== Target of rapamycin complex subunit LST8 (Mlst8), Mus musculus ==

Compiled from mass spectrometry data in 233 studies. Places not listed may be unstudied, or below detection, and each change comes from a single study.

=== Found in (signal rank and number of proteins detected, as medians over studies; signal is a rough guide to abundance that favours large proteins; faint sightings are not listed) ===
- reticulocytes [no. 1200 of 2700 (1 study)]
- dentate gyrus [no. 2300 of 4700 (1 study)]
- cultured hippocampal neurons [no. 2200 of 4400 (1 study)]
- mini-oocytes [no. 2600 of 6000 (1 study)]
- corpus callosum [no. 2400 of 5100 (2 studies, 1700 to 3100)]
- muscle [no. 2000 of 3500 (1 study)]
- jejunum [no. 3100 of 7600 (2 studies, 3000 to 3300)]
- liver-recruited macrophages [no. 2500 of 4600 (1 study)]
- retinal progenitor cells [no. 2500 of 4700 (1 study)]
- glomeruli [no. 3600 of 9700 (1 study)]
- spermatocytes [no. 3100 of 7000 (1 study)]
- morula [no. 2100 of 3300 (1 study)]
- dorsal root ganglion [no. 3500 of 8800 (2 studies, 3200 to 3800)]
- podocytes [no. 2700 of 5500 (2 studies, 2400 to 3000)]
- small intestine [no. 3100 of 6900 (1 study)]
- activated CD4+ T cells [no. 2600 of 4800 (1 study)]
- heart left ventricle [no. 2700 of 5100 (1 study)]
- cerebellum [no. 3000 of 6600 (5 studies, 2100 to 3900)]
- hippocampal neurons [no. 3200 of 7300 (2 studies, 3000 to 3400)]
- full-grown oocytes [no. 2300 of 3800 (2 studies, 2300 to 2400)]
- cerebral cortex [no. 3000 of 6500 (8 studies, middle half 2500 to 3800)]
- hippocampus [no. 2800 of 5100 (20 studies, middle half 2200 to 3600)]
- oocytes [no. 2400 of 3900 (3 studies, 1400 to 3300)]
- neural retina [no. 3100 of 6200 (2 studies, 3000 to 3100)]
- cortex [no. 2900 of 5400 (2 studies, 1900 to 3900)]
- quadriceps muscle [no. 2700 of 4700 (2 studies, 2400 to 3000)]
- anterior presomitic mesoderm [no. 3400 of 7500 (1 study)]
- posterior presomitic mesoderm [no. 3400 of 7400 (1 study)]
- striatum [no. 3000 of 5700 (5 studies, 2500 to 5600)]
- neural stem cells [no. 3300 of 6500 (2 studies, 2700 to 3800)]
- somites [no. 3600 of 7500 (1 study)]
- hypothalamus [no. 3400 of 6700 (4 studies, 1900 to 4200)]
- small cell lung cancer cells [no. 3100 of 5700 (1 study)]
- neural progenitor cells [no. 3300 of 6300 (1 study)]
- spermatogonia [no. 3600 of 7300 (1 study)]
- prefrontal cortex [no. 3300 of 6200 (3 studies, 2900 to 3400)]
- pancreatic cancer organoids [no. 3000 of 5100 (1 study)]
- subcutaneous adipose tissue [no. 4000 of 8700 (1 study)]
- cultured microglia [no. 3600 of 7000 (1 study)]
- testis [no. 3900 of 8400 (3 studies, 3300 to 5200)]
- embryonic cerebral cortex [no. 3400 of 6200 (2 studies, 2500 to 4300)]
- thalamus [no. 4100 of 8800 (1 study)]
- kidney [no. 3500 of 6600 (11 studies, middle half 3500 to 4400)]
- nucleus accumbens [no. 3200 of 5400 (1 study)]
- sperm [no. 2800 of 4200 (1 study)]
- cortical neurons [no. 3600 of 6900 (1 study)]
- visceral adipose tissue [no. 4100 of 8700 (1 study)]
- glomerulus [no. 3800 of 7400 (2 studies, 2100 to 5400)]
- pancreatic islets [no. 4000 of 8400 (3 studies, 3800 to 4600)]
- CD4+ T cells [no. 3700 of 7100 (3 studies, 3300 to 5400)]
- calvarial osteoblasts [no. 3100 of 4800 (1 study)]
- heart [no. 3300 of 5500 (5 studies, 2200 to 4900)]
- primary neurons [no. 4300 of 9200 (1 study)]
- brain [no. 3500 of 6000 (26 studies, middle half 2600 to 3900)]
- head [no. 3400 of 5800 (1 study)]
- mIMCD3 cells [no. 3400 of 5400 (1 study)]
- thoracic aorta [no. 4100 of 7900 (1 study)]
- epididymal white adipose tissue [no. 3800 of 6700 (2 studies, 3500 to 4000)]
- retina [no. 3600 of 6100 (5 studies, 2700 to 3900)]
- liver [no. 3700 of 6500 (17 studies, middle half 3100 to 4600)]
- Paneth cells (Mus musculus with Salmonella enterica) [no. 3100 of 4600 (1 study)]
- iKras PDAC cells [no. 3300 of 5100 (1 study)]
- BV-2 cells [no. 3600 of 6200 (3 studies, 3300 to 4300)]
- ML-1 cells [no. 3900 of 7000 (1 study)]
- B cells [no. 3900 of 7000 (2 studies, 3400 to 4300)]
- splenic red pulp macrophages [no. 3700 of 6400 (1 study)]
- lung [no. 3700 of 6500 (8 studies, middle half 3500 to 5200)]
- embryo head [no. 4000 of 7400 (1 study)]
- IMG microglial cells [no. 4100 of 7700 (2 studies, 4100 to 4200)]
- bone marrow-derived macrophages [no. 4000 of 7200 (2 studies)]
- pancreatic cancer cells [no. 4000 of 7100 (1 study)]
- primary myoblasts [no. 3700 of 6000 (1 study)]
- CD8+ T cells [no. 4200 of 7700 (4 studies, 2800 to 5000)]
- muscle stem cells [no. 3900 of 6900 (1 study)]
- bone marrow inflammatory monocytes [no. 3900 of 6700 (1 study)]
- brown adipose tissue [no. 3800 of 6100 (3 studies, 1800 to 3800)]
- MIN6 cells [no. 4500 of 8300 (1 study)]
- cancer-associated fibroblasts [no. 3600 of 5500 (1 study)]
- cytotoxic T cells [no. 4000 of 6600 (1 study)]
- liver sinusoidal endothelial cells [no. 4000 of 6500 (1 study)]
- subcutaneous white adipose tissue [no. 4200 of 7100 (2 studies, 3700 to 4700)]
- diaphragm [no. 3900 of 6100 (1 study)]
- blood progenitor cells [no. 4600 of 8300 (1 study)]
- gonadal adipose tissue [no. 4100 of 6400 (1 study)]
- embryo [no. 3900 of 5700 (1 study)]
- spinal cord macrophages [no. 4700 of 8400 (1 study)]
- immortalized bone marrow-derived macrophages [no. 4100 of 6300 (1 study)]
- astrocytes [no. 4100 of 6400 (2 studies, 3600 to 4600)]
- microglia [no. 4300 of 7000 (5 studies, 3600 to 5200)]
- cardiomyocytes [no. 3900 of 5800 (2 studies, 3700 to 4100)]
- E0771 cells [no. 4100 of 6000 (1 study)]
- NIH-3T3 cells [no. 4400 of 6800 (1 study)]
- sciatic nerve [no. 4500 of 7200 (2 studies, 4100 to 5000)]
- γδT17 cells [no. 4200 of 6100 (1 study)]
- embryonic stem cells [no. 4400 of 6600 (8 studies, middle half 3600 to 4800)]
- Th2 cells [no. 4600 of 7200 (2 studies, 4400 to 4700)]
- colon epithelial cells [no. 4600 of 7300 (2 studies, 4200 to 5100)]
- peritoneal macrophages [no. 4500 of 6800 (1 study)]
- intestinal epithelial cells [no. 4600 of 7300 (1 study)]
- embryonic fibroblasts [no. 4800 of 7700 (7 studies, 2800 to 5100)]
- hematopoietic progenitor cells [no. 4400 of 6600 (1 study)]
- ovary [no. 4900 of 7900 (1 study)]
- stomach [no. 4700 of 7400 (2 studies, 4500 to 5000)]
- MutuDC cells [no. 4500 of 6400 (1 study)]
- large intestine [no. 4800 of 7300 (1 study)]
- C2C12 cells [no. 4800 of 7200 (1 study)]
- brain endothelial cells [no. 4800 of 7200 (1 study)]
- pancreas [no. 4900 of 7400 (2 studies, 4500 to 5200)]
- lung fibroblasts [no. 4800 of 7100 (1 study)]
- colon [no. 5300 of 8800 (3 studies, 1600 to 5800)]
- spleen [no. 5200 of 8100 (3 studies, 1700 to 5900)]
- thymus [no. 5200 of 7900 (2 studies, 5100 to 5300)]
- B16-F10 cells [no. 5100 of 7400 (1 study)]
- T cells [no. 5200 of 7400 (1 study)]
- gonadal white adipocytes [no. 5300 of 7600 (1 study)]
- intestine [no. 5400 of 8000 (1 study)]
- kidney glomerulus [no. 5800 of 8800 (1 study)]

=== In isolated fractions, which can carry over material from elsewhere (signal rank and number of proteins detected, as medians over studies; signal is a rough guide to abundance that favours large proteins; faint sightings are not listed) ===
- brain microvessels, microvascular fragments [no. 2500 of 9100 (1 study)]

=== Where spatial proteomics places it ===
- cytoplasm [liver]

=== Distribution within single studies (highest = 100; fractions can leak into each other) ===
- brain 100, kidney 57, liver 48
- dorsal root ganglion 100, dorsal spinal cord 90, sciatic nerve 53, paw skin 44
- fractions of neural stem cells: cytosol 100, whole 62, nucleus 37

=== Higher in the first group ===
- brown adipose tissue of adult male C57BL/6J mice | diet-induced obesity (high-fat diet) vs normal chow control | 3.4x (n=6)
- CD8+ T cells from wild-type mice | CD3/CD28 stimulation for 48 h vs not stimulated, Foxk1 knockout | 1.8x (n=4)
- heart tissue of mice | heterozygous Chchd10 mutant knock-in vs wild type | 1.4x (n=4)
- inguinal white adipose tissue of adult male C57BL/6J mice | high-fat diet-induced obesity vs chow-fed control | 2.4x (n=5)
- allograft tumors of mouse melanoma cells grown in C57BL/6 mice | Ndufs4 knockout vs non-targeting control | 1.7x (n=4)

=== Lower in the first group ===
- single pre-implantation mouse embryos | mTOR inhibitor (5 days) vs normal E4.5 | quantified only in E4.5 normal (n=4)
- decellularized extracellular matrix of colon from mice | DSS colitis day 80 vs healthy | 1.9x (n=5)
- EpCAM+ colonic epithelial cells sorted from distal colon of C57BL/6 mice | CRM12 C. rodentium-attached cells (6 dpi) vs uninfected | 1.4x (n=3)
- sorted male germ cells from mouse testis | zygotene vs leptotene spermatocytes | 2.4x (n=3)
- sorted male germ cells from mouse testis | early diplotene vs late pachytene spermatocytes | 2.1x (n=3)

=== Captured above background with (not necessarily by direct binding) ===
- biotin-labeled proteins enriched from mouse cerebellum after in vivo photo-proximity labeling with labeling reagent 2 | Nb381-DBF (GRID2-targeted) vs MBF-COOH photosensitizer | quantified only in Nb381-DBF (n=2)
- anti-HA pull-downs from immortalized mouse embryonic fibroblasts | LysoTag lysosome IP vs mock IP, VPS35 D620N | 15x (n=6)
- anti-HA lysosome immunoprecipitates from mouse Neuro-2a neuroblastoma cells | TMEM192-3xHA anti-HA LysoIP vs untagged background, cells expressing human APOE3 | 12x (n=3)
- anti-HA lysosome immunoprecipitates from mouse Neuro-2a neuroblastoma cells | TMEM192-3xHA anti-HA LysoIP vs untagged background, cells expressing human APOE4 | 53x (n=3)

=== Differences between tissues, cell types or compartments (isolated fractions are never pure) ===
- Mus musculus | kidney vs brain | 1.8x lower (n=2)
- Mus musculus | liver vs brain | 2.1x lower (n=2)
- mouse neural stem cells | nucleus vs whole cell input | 1.7x lower (n=4)
- mouse neural stem cells | nucleus vs cytosol | 2.7x lower (n=4)
- Mus musculus | podocytes vs endothelial cells | 1.6x higher (n=5)